# MRPL28 (39S ribosomal protein L28, mitochondrial) in Gallus gallus

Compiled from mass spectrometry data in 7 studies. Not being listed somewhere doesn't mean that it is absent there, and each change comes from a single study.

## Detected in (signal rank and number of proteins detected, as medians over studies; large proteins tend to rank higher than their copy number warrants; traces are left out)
liver  #1100 of 5300 (1 study)
chondrogenic micromass culture  #1800 of 5900 (1 study)
DT40 cells  #1900 of 5100 (2 studies, 1700 to 2100)
brain  #2700 of 6300 (1 study)
midbrain  #3200 of 5800 (1 study)

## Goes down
day 15 vs day 1 of chondrogenic culture [chondrogenic micromass cultures from chicken embryonic limb bud chondroprogenitor cells]: 1.8× (n=3)

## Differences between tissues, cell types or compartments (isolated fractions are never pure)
migrasomes (trypsin) vs cell body [Gallus gallus embryo cells]: 2.1× higher (n=2)